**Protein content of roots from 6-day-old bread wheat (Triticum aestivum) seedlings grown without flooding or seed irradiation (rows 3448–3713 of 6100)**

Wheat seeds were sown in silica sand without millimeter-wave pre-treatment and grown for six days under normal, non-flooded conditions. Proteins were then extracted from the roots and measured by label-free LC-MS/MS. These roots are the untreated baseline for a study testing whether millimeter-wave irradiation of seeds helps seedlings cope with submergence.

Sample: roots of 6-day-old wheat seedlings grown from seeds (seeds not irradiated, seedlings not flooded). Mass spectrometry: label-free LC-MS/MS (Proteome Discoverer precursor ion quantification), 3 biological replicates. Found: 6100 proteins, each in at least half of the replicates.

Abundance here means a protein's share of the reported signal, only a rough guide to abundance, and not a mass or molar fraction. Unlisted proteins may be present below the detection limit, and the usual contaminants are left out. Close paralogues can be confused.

| id | protein | amount (ppm) | found in |
| --- | --- | --- | --- |
| LOC123180589 | Usp domain-containing protein | 16 | 3/3 |
| LOC123152149 | Methionine aminopeptidase 2 | 16 | 3/3 |
| LOC123139413 | Nudix hydrolase domain-containing protein | 16 | 3/3 |
| LOC123052086 | (S)-2-hydroxy-acid oxidase | 16 | 3/3 |
| LOC123121619 | Ubiquitin-like domain-containing protein | 16 | 2/3 |
| LOC123128987 | Uncharacterized protein | 16 | 3/3 |
| LOC123128624 | Aminotran_1_2 domain-containing protein | 16 | 3/3 |
| TRAES_3BF063600170CFD_c1 | WD repeat domain phosphoinositide-interacting protein 3 | 16 | 3/3 |
| Lox2 | Lipoxygenase | 16 | 3/3 |
| LOC123061603 | Secretory carrier-associated membrane protein | 16 | 3/3 |
| LOC123052297 | 5-formyltetrahydrofolate cyclo-ligase | 16 | 3/3 |
| LOC123129407 | Serine/threonine-protein kinase TOR | 16 | 3/3 |
| LOC123042868 | glutathione transferase | 16 | 3/3 |
| LOC123102809 | Quinolinate synthase | 16 | 3/3 |
| LOC123163862 | Tr-type G domain-containing protein | 16 | 3/3 |
| A0A3B6KRQ1 | Cell division cycle 5-like protein | 16 | 3/3 |
| LOC123180029 | Glucose-6-phosphate isomerase | 16 | 3/3 |
| LOC123060161 | Glutamine-dependent NAD(+) synthetase | 16 | 3/3 |
| LOC123047577 | Protein kinase domain-containing protein | 16 | 3/3 |
| LOC123048452 | Cytochrome P450 | 16 | 3/3 |
| LOC123110859 | Uncharacterized protein | 16 | 3/3 |
| LOC123156785 | C3H1-type domain-containing protein | 16 | 3/3 |
| BMY1 | Beta-amylase Tri a 17 | 16 | 3/3 |
| LOC123113703 | Diphosphomevalonate decarboxylase | 16 | 3/3 |
| A0A3B6EJJ6 | Uncharacterized protein | 16 | 3/3 |
| LOC123103309 | CCR4-NOT transcription complex subunit 10 | 16 | 3/3 |
| LOC123171566 | AAA domain-containing protein | 16 | 3/3 |
| LOC123111085 | 3'(2'),5'-bisphosphate nucleotidase | 16 | 3/3 |
| LOC123062247 | Secretory carrier-associated membrane protein | 16 | 3/3 |
| LOC123045660 | Uncharacterized protein | 16 | 3/3 |
| LOC123178542 | Pathogen-related protein | 16 | 3/3 |
| A0A3B6SDA6 | C2H2-type domain-containing protein | 16 | 3/3 |
| A0A3B5ZSK1 | FACT complex subunit SSRP1 | 16 | 3/3 |
| A0A3B5Y345 | Aminotran_1_2 domain-containing protein | 16 | 3/3 |
| LOC123137474 | TOG domain-containing protein | 16 | 3/3 |
| LOC123181625 | Lipoxygenase | 16 | 3/3 |
| LOC123127265 | 3-ketoacyl-CoA synthase | 16 | 3/3 |
| LOC123148048 | Beta-galactosidase | 16 | 3/3 |
| LOC123188104 | Succinate--CoA ligase | 16 | 3/3 |
| LOC123094846 | Peroxidase | 16 | 3/3 |
| TRAES_3BF155100030CFD_c1 | NAC-A/B domain-containing protein | 16 | 3/3 |
| A0A3B6DL62 | diacylglycerol kinase | 16 | 3/3 |
| LOC123188683 | FAD-binding PCMH-type domain-containing protein | 16 | 3/3 |
| TRAES_3BF032000110CFD_c1 | PKS_ER domain-containing protein | 16 | 3/3 |
| LOC123087457 | RuBisCO large subunit-binding protein subunit alpha, chloroplastic | 16 | 3/3 |
| LOC123112677 | Protein farnesyltransferase/geranylgeranyltransferase type-1 subunit alpha | 16 | 3/3 |
| TRAES_3BF091100040CFD_c1 | Peroxidase | 16 | 3/3 |
| LOC123143050 | Beta-fructofuranosidase | 16 | 3/3 |
| A0A3B6SIP6 | Ubiquitin-like domain-containing protein | 16 | 3/3 |
| LOC123077581 | Glycosyltransferase | 16 | 3/3 |
| LOC123182525 | Esterase | 16 | 3/3 |
| TRAES_3BF038000040CFD_c1 | Abhydrolase_3 domain-containing protein | 16 | 3/3 |
| LOC101290619 | Protein-serine/threonine phosphatase | 16 | 3/3 |
| LOC123088071 | PALP domain-containing protein | 16 | 3/3 |
| LOC123181446 | AMMECR1 domain-containing protein | 16 | 3/3 |
| A0A3B6JL36 | SHSP domain-containing protein | 16 | 3/3 |
| LOC123139376 | Ribonucleoside-diphosphate reductase | 16 | 3/3 |
| LOC123144702 | Uncharacterized protein | 16 | 3/3 |
| LOC123165277 | 60S acidic ribosomal protein P3 | 16 | 3/3 |
| LOC123152392 | Glutathione S-transferase | 16 | 3/3 |
| LOC123169395 | Peroxidase | 16 | 3/3 |
| LOC123187980 | KH type-2 domain-containing protein | 16 | 3/3 |
| GAPN | NADP-dependent glyceraldehyde-3-phosphate dehydrogenase | 16 | 3/3 |
| LOC123164393 | CS domain-containing protein | 16 | 3/3 |
| CAMPLR22A2D_LOCUS91 | tRNA-dihydrouridine(47) synthase | 16 | 3/3 |
| LOC123110386 | TIP120 domain-containing protein | 16 | 3/3 |
| LOC123078942 | IST1-like protein | 16 | 3/3 |
| LOC123145804 | Lysine ketoglutarate reductase | 16 | 3/3 |
| LOC123145711 | Alpha-amylase | 16 | 3/3 |
| LOC123182278 | Histone H2A | 16 | 2/3 |
| A0A3B6ENM4 | Vacuolar protein sorting-associated protein 28 homolog | 16 | 3/3 |
| LOC100037593 | Multiple inositol polyphosphate phosphatase PhyIIc | 16 | 3/3 |
| Fer-5B | Ferritin | 16 | 3/3 |
| LOC123092249 | Guanine nucleotide exchange factor SPIKE 1 | 16 | 3/3 |
| LOC123053114 | CS domain-containing protein | 16 | 3/3 |
| LOC123088327 | Uncharacterized protein | 16 | 3/3 |
| LOC123135625 | WW domain-containing oxidoreductase | 16 | 3/3 |
| LOC123087065 | TOG domain-containing protein | 16 | 3/3 |
| LOC123092830 | Purple acid phosphatase | 16 | 3/3 |
| A0A3B5ZPT1 | Aminotran_1_2 domain-containing protein | 16 | 3/3 |
| TaSAG4 | Alanine-glyoxylate aminotransferase | 16 | 3/3 |
| A0A3B6MRF8 | Puromycin-sensitive aminopeptidase | 16 | 3/3 |
| A0A3B6QHN1 | NAD(P)H-hydrate epimerase | 16 | 3/3 |
| LOC123164925 | Aha1_N domain-containing protein | 16 | 3/3 |
| LOC123181160 | K Homology domain-containing protein | 16 | 3/3 |
| Clo8 | Caleosin | 16 | 3/3 |
| A0A3B6RQL1 | Phosphoglycerate kinase | 16 | 3/3 |
| TRAES_3BF115600010CFD_c1 | PRA1 family protein | 16 | 3/3 |
| LOC123188250 | Arf-GAP domain-containing protein | 16 | 3/3 |
| LOC123093174 | 4-coumarate--CoA ligase | 16 | 3/3 |
| LOC542942 | Ferredoxin | 15 | 3/3 |
| A0A3B6QAB5 | Aldo_ket_red domain-containing protein | 15 | 3/3 |
| LOC123169175 | Germin-like protein | 15 | 3/3 |
| LOC123187432 | Uncharacterized protein | 15 | 3/3 |
| A0A3B5XXB2 | Glutathione transferase | 15 | 3/3 |
| LOC123188696 | Patatin | 15 | 3/3 |
| LOC123141787 | HABP4_PAI-RBP1 domain-containing protein | 15 | 3/3 |
| A0A3B6IRB6 | Uncharacterized protein | 15 | 3/3 |
| LOC123061036 | Pre-mRNA-splicing factor SPF27 homolog | 15 | 3/3 |
| Hsp90.2-B1 | Heat shock protein 90 | 15 | 2/3 |
| LOC123147409 | Ribosomal RNA-processing protein 42 | 15 | 3/3 |
| LOC123086923 | K Homology domain-containing protein | 15 | 3/3 |
| LOC123062701 | Uricase | 15 | 3/3 |
| LOC123055117 | Endoplasmic reticulum transmembrane protein | 15 | 3/3 |
| LOC542822 | Histidine--tRNA ligase | 15 | 3/3 |
| LOC100270658 | Zeta-carotene desaturase | 15 | 3/3 |
| LOC123043953 | Tim44 domain-containing protein | 15 | 3/3 |
| LOC123127256 | Peptidylprolyl isomerase | 15 | 3/3 |
| LOC123121319 | Histone acetyltransferase | 15 | 3/3 |
| A0A3B5YZ84 | Cytochrome c domain-containing protein | 15 | 3/3 |
| LOC123051115 | Stress-response A/B barrel domain-containing protein | 15 | 3/3 |
| A0A3B6I194 | Uncharacterized protein | 15 | 3/3 |
| LOC123045023 | Prolyl-tRNA synthetase | 15 | 3/3 |
| CAMPLR22A2D_LOCUS5508 | Dolichyl-diphosphooligosaccharide--protein glycotransferase | 15 | 3/3 |
| LOC123165163 | NADH:ubiquinone reductase (non-electrogenic) | 15 | 3/3 |
| LOC123070200 | Carbonic anhydrase | 15 | 3/3 |
| LOC123098013 | Complex 1 LYR protein domain-containing protein | 15 | 3/3 |
| LOC123168915 | Thioredoxin domain-containing protein | 15 | 3/3 |
| A0A3B6EKE1 | Glycosyltransferase | 15 | 3/3 |
| LOC123144283 | EF-hand domain-containing protein | 15 | 3/3 |
| LOC123123381 | RRM domain-containing protein | 15 | 3/3 |
| LOC123106880 | Kinesin motor domain-containing protein | 15 | 3/3 |
| LOC123113181 | Ribosomal_L18_c domain-containing protein | 15 | 3/3 |
| LOC123136001 | Ribose-phosphate diphosphokinase | 15 | 3/3 |
| LOC123163795 | Protein-L-isoaspartate O-methyltransferase | 15 | 3/3 |
| A0A3B6LPC6 | Epimerase domain-containing protein | 15 | 3/3 |
| LOC123059956 | Uncharacterized protein | 15 | 3/3 |
| LOC123102660 | Probable bifunctional methylthioribulose-1-phosphate dehydratase/enolase-phosphatase E1 | 15 | 3/3 |
| LOC123046019 | MSP domain-containing protein | 15 | 3/3 |
| A0A3B6LIF9 | PMR5N domain-containing protein | 15 | 3/3 |
| LOC123052859 | C3HC-type domain-containing protein | 15 | 3/3 |
| LOC123077232 | Sphingosine-1-phosphate lyase | 15 | 3/3 |
| LOC123045293 | Vacuolar protein sorting-associated protein 11 homolog | 15 | 3/3 |
| LOC123068091 | J domain-containing protein | 15 | 3/3 |
| LOC123120568 | LisH domain-containing protein | 15 | 3/3 |
| LOC123113898 | Zerumbone synthase | 15 | 3/3 |
| LOC123045344 | Diadenosine tetraphosphate synthetase | 15 | 3/3 |
| LOC123044031 | FAD-binding PCMH-type domain-containing protein | 15 | 3/3 |
| A0A3B6IUZ5 | Glutathione transferase | 15 | 3/3 |
| LOC123103905 | Peptidyl-prolyl cis-trans isomerase | 15 | 3/3 |
| LOC123182645 | Folate gamma-glutamyl hydrolase | 15 | 3/3 |
| A0A3B6TWC8 | C2H2-type domain-containing protein | 15 | 3/3 |
| CAMPLR22A2D_LOCUS1877 | Pre-mRNA-splicing factor 18 | 15 | 3/3 |
| LOC123045286 | Dynamin-related protein 3A | 15 | 3/3 |
| D31 | Fructan exohydrolase | 15 | 3/3 |
| LOC123190947 | S-methyl-5-thioribose kinase | 15 | 3/3 |
| A0A3B6TNQ3 | Malate dehydrogenase | 15 | 3/3 |
| LOC123110570 | Methionyl-tRNA synthetase | 15 | 3/3 |
| LOC123128828 | Heparanase-like protein 3 | 15 | 3/3 |
| ABCC3.2 | ABC subfamily C transporter | 15 | 3/3 |
| LOC100136981 | Protease inhibitor-like protein | 15 | 3/3 |
| LOC123159253 | Thioredoxin domain-containing protein | 15 | 3/3 |
| LOC123161789 | Phytocyanin domain-containing protein | 15 | 3/3 |
| LOC123186605 | PUM-HD domain-containing protein | 15 | 3/3 |
| LOC123110482 | Mannan endo-1,4-beta-mannosidase | 15 | 3/3 |
| LOC123114304 | Aspartokinase | 15 | 3/3 |
| LOC123092239 | Phosphoglycerate mutase (2,3-diphosphoglycerate-independent) | 15 | 3/3 |
| LOC123147226 | Cellulose synthase-like F6 | 15 | 3/3 |
| LOC123181417 | Peptidylprolyl isomerase | 15 | 3/3 |
| LOC123155846 | Transmembrane 9 superfamily member | 15 | 3/3 |
| LOC123184820 | NAD(P)H dehydrogenase (quinone) | 15 | 3/3 |
| LOC123182593 | Thioredoxin-like protein YLS8 | 15 | 3/3 |
| LOC123148000 | Inositol oxygenase | 15 | 3/3 |
| LOC123074811 | Peroxidase | 15 | 3/3 |
| LOC123145878 | Uncharacterized protein | 15 | 3/3 |
| LOC123182398 | Exostosin domain-containing protein | 15 | 3/3 |
| LOC123165149 | TBCC domain-containing protein 1 | 15 | 3/3 |
| LOC123113861 | Cellulose synthase | 15 | 3/3 |
| A0A3B6KIZ7 | Cytochrome c oxidase copper chaperone | 14 | 3/3 |
| LOC123069550 | Peptidase S59 domain-containing protein | 14 | 3/3 |
| LOC123165034 | PKS_ER domain-containing protein | 14 | 3/3 |
| LOC123062630 | C2 domain-containing protein | 14 | 3/3 |
| LOC123105726 | Protein kinase domain-containing protein | 14 | 3/3 |
| LOC123105598 | RRM domain-containing protein | 14 | 3/3 |
| LOC123164549 | TPR_REGION domain-containing protein | 14 | 3/3 |
| LOC123073858 | Glycosyltransferase | 14 | 3/3 |
| LOC123053913 | C2 domain-containing protein | 14 | 3/3 |
| LOC123139149 | DNA helicase | 14 | 3/3 |
| LOC123102215 | RNA helicase | 14 | 3/3 |
| LOC100682438 | Aldehyde dehydrogenase 7b | 14 | 3/3 |
| LOC123120330 | PP2A regulatory subunit TAP46 | 14 | 3/3 |
| LOC123189024 | Methyltransf_11 domain-containing protein | 14 | 3/3 |
| CAMPLR22A2D_LOCUS5537 | Pyruvate kinase | 14 | 3/3 |
| LOC123130991 | GDSL esterase/lipase | 14 | 3/3 |
| LOC123103215 | Ribosome assembly factor mrt4 | 14 | 3/3 |
| LOC123087152 | 4-hydroxy-7-methoxy-3-oxo-3,4-dihydro-2H-1,4-benzoxazin-2-yl glucosidebeta-D-glucosidase | 14 | 3/3 |
| LOC123117854 | PHB domain-containing protein | 14 | 3/3 |
| LOC123144382 | Protein CLP1 homolog | 14 | 3/3 |
| CAMPLR22A2D_LOCUS4578 | Genome assembly, chromosome: II | 14 | 3/3 |
| A0A3B6AT53 | NADH dehydrogenase [ubiquinone] 1 alpha subcomplex subunit 6 | 14 | 3/3 |
| LOC123102322 | K Homology domain-containing protein | 14 | 3/3 |
| A0A3B6B6I4 | WD_REPEATS_REGION domain-containing protein | 14 | 3/3 |
| LOC123147832 | Peroxidase | 14 | 3/3 |
| LOC123069106 | Alba domain-containing protein | 14 | 3/3 |
| LOC123046990 | Uncharacterized protein | 14 | 3/3 |
| LOC123098569 | Ribulose-phosphate 3-epimerase | 14 | 3/3 |
| TRAES_3BF134100010CFD_c1 | EF-hand domain-containing protein | 14 | 3/3 |
| LOC123165304 | BRCA1-A complex subunit BRE | 14 | 3/3 |
| LOC123151050 | Bet_v_1 domain-containing protein | 14 | 3/3 |
| MCA4 | Metacaspase 4 | 14 | 3/3 |
| A0A3B6C3E2 | DUF2470 domain-containing protein | 14 | 3/3 |
| LOC123060456 | DNA polymerase epsilon subunit | 14 | 3/3 |
| LOC123091761 | Glucan endo-1,3-beta-D-glucosidase | 14 | 3/3 |
| LOC123055029 | 1-(5-phosphoribosyl)-5-[(5-phosphoribosylamino)methylideneamino] imidazole-4-carboxamide isomerase, chloroplastic | 14 | 3/3 |
| CAMPLR22A2D_LOCUS872 | Genome assembly, chromosome: II | 14 | 3/3 |
| LOC123146263 | Acyl-CoA-binding domain-containing protein | 14 | 3/3 |
| LOC123156803 | non-specific serine/threonine protein kinase | 14 | 3/3 |
| A0A3B6SNB2 | WD_REPEATS_REGION domain-containing protein | 14 | 3/3 |
| LOC123149695 | START domain-containing protein | 14 | 3/3 |
| A0A3B6HPV4 | Methionyl-tRNA synthetase | 14 | 3/3 |
| LOC123166543 | Eukaryotic translation initiation factor 4C | 14 | 3/3 |
| LOC123123545 | Dolichol-phosphate mannosyltransferase subunit 1 | 14 | 3/3 |
| LOC123168458 | 40S ribosomal protein S30 | 14 | 3/3 |
| LOC123102490 | GRAS domain-containing protein | 14 | 3/3 |
| LOC123087814 | AIR synthase | 14 | 3/3 |
| A0A3B6H136 | ABC transporter domain-containing protein | 14 | 3/3 |
| A0A3B5ZY71 | Histone deacetylase | 14 | 3/3 |
| LOC123087590 | Epimerase domain-containing protein | 14 | 3/3 |
| LOC123164774 | Thiaminase-2/PQQC domain-containing protein | 14 | 3/3 |
| LOC123104389 | DAO domain-containing protein | 14 | 3/3 |
| LOC123103730 | Aspartyl aminopeptidase | 14 | 3/3 |
| TRAES_3BF065800070CFD_c1 | NTP_transferase domain-containing protein | 14 | 3/3 |
| LOC123188887 | Senescence-associated protein | 14 | 3/3 |
| LOC123060562 | Arginine/serine-rich splicing factor | 14 | 3/3 |
| LOC123087053 | glucan endo-1,3-beta-D-glucosidase | 14 | 3/3 |
| LOC123134829 | Uncharacterized protein | 14 | 3/3 |
| LOC123098353 | Calcium-transporting ATPase | 14 | 3/3 |
| LOC123181263 | Carboxypeptidase | 14 | 3/3 |
| LOC123186959 | CBS domain-containing protein | 14 | 3/3 |
| CAMPLR22A2D_LOCUS1140 | GlcNAc-1-P transferase | 14 | 3/3 |
| A0A3B5YZ06 | Peptidase_M24 domain-containing protein | 14 | 3/3 |
| LOC123119821 | Conserved oligomeric Golgi complex subunit 8 | 14 | 3/3 |
| TRAES_3BF003200020CFD_c1 | MRP-S28 domain-containing protein | 14 | 3/3 |
| LOC123187266 | Vps54 domain-containing protein | 14 | 3/3 |
| LOC123143230 | DUF3456 domain-containing protein | 14 | 3/3 |
| LOC123111297 | Small ribosomal subunit protein mS23 | 14 | 3/3 |
| LOC123106124 | PKS_ER domain-containing protein | 14 | 3/3 |
| CAMPLR22A2D_LOCUS3755 | ATP-dependent Clp protease proteolytic subunit | 14 | 3/3 |
| LOC123076972 | Dipeptide epimerase | 14 | 3/3 |
| LOC123156520 | Uncharacterized protein | 14 | 3/3 |
| LOC123120112 | non-specific serine/threonine protein kinase | 14 | 3/3 |
| LOC123090906 | Adenylyl cyclase-associated protein | 14 | 3/3 |
| LOC123137957 | Protein CROWDED NUCLEI 1 | 14 | 3/3 |
| A0A3B5ZUN1 | Myosin-6 | 14 | 3/3 |
| LOC123078539 | Protein kinase domain-containing protein | 13 | 3/3 |
| LOC123103112 | Uncharacterized protein | 13 | 3/3 |
| CAMPLR22A2D_LOCUS1392 | Genome assembly, chromosome: II | 13 | 3/3 |
| LOC123061390 | TraB domain-containing protein | 13 | 3/3 |
| A0A3B6TCS0 | Nudix hydrolase domain-containing protein | 13 | 3/3 |
| LOC100038341 | Multiple inositol polyphosphate phosphatase PhyIIa2 | 13 | 3/3 |
| A0A3B6JDN2 | Coatomer subunit alpha | 13 | 3/3 |
| A0A3B6LGZ6 | LIM zinc-binding domain-containing protein | 13 | 3/3 |
| LOC123145237 | CYTH domain-containing protein | 13 | 3/3 |
| LOC543349 | Thioredoxin reductase | 13 | 3/3 |
| A0A341Z185 | HMA domain-containing protein | 13 | 3/3 |
| LOC123110831 | Shikimate dehydrogenase | 13 | 3/3 |
| LOC123191989 | J domain-containing protein | 13 | 3/3 |
| LOC123167915 | Signal recognition particle 9 kDa protein | 13 | 3/3 |
| A0A3B6NRF3 | Microtubule-associated protein MAP65-1a | 13 | 3/3 |
| LOC123137671 | PseudoU_synth_1 domain-containing protein | 13 | 3/3 |
| LOC123123365 | Nudix hydrolase domain-containing protein | 13 | 3/3 |
| LOC123145496 | ArsA_ATPase domain-containing protein | 13 | 3/3 |
| LOC123078181 | Glucosidase 2 subunit beta | 13 | 3/3 |
| LOC123088070 | methylcrotonoyl-CoA carboxylase | 13 | 3/3 |
| LOC123139280 | Small ribosomal subunit protein uS15c | 13 | 3/3 |
| LOC100136958 | Cysteine proteinase | 13 | 3/3 |